At3g08680 (Probable inactive receptor kinase At3g08680), Arabidopsis thaliana

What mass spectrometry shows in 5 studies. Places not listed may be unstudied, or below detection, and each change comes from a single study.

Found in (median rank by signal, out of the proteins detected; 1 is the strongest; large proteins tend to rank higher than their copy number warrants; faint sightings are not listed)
- seed  #2800 of 7800 (1 study)
- whole plant  #4100 of 8400 (2 studies, 3800 to 4400)

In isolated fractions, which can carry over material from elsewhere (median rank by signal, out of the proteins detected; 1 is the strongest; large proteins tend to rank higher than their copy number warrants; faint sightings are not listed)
- root, plasma membrane  #770 of 4800 (1 study)
- seed, polysomes  #1100 of 5300 (1 study)

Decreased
- nitrogen starvation vs control with nitrogen, in atg7 knockout [Arabidopsis thaliana plants]: 1.7x (n=4)